# DDT D-dopachrome decarboxylase in Gallus gallus [Q5ZMG0]

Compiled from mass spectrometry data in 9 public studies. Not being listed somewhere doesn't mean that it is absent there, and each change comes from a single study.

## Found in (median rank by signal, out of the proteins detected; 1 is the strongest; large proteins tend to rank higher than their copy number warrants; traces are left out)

- liver: #350 of 3300 (2 studies, 340 to 360)
- brain: #890 of 6300 (1 study)
- DF-1 cells (Gallus gallus with Infectious bursal disease virus): #1000 of 2900 (1 study)
- DF-1 cells: #1400 of 2800 (1 study)
- DT40 cells: #2000 of 5100 (2 studies, 1500 to 2500)
- bursa of Fabricius (Gallus gallus with Reticuloendotheliosis virus): #2300 of 5600 (1 study)
- midbrain: #3400 of 5800 (1 study)

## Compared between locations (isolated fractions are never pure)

- migrasomes (collagen) vs cell body, in Gallus gallus embryo cells: 1.4x lower (n=3)
- migrasomes (trypsin) vs cell body, in Gallus gallus embryo cells: 1.7x lower (n=2)